**Caenorhabditis elegans C26B9.3 (Uncharacterized protein)**

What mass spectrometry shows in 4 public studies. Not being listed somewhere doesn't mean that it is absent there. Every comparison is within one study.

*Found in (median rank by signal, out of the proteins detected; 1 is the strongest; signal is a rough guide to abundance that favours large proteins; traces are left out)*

- whole animal  no. 1700 of 4300 (1 study)
- larva  no. 1600 of 3300 (1 study)
- young adult  no. 2800 of 5200 (2 studies, 2600 to 2900)

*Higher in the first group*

- L3 larvae (exiting dauer) vs dauer larvae [whole daf-2(e1370) mutant Caenorhabditis elegans larvae]: 8.6x (n=3)

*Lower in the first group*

- cisplatin (300 ug/ml, 6 h) vs untreated [1-day-old adult Caenorhabditis elegans wild-type worms]: 2.5x (n=4)
- cisplatin (300 ug/ml, 6 h) vs untreated, in sek-1 mutants [1-day-old adult Caenorhabditis elegans sek-1 mutant worms]: 2.4x (n=4)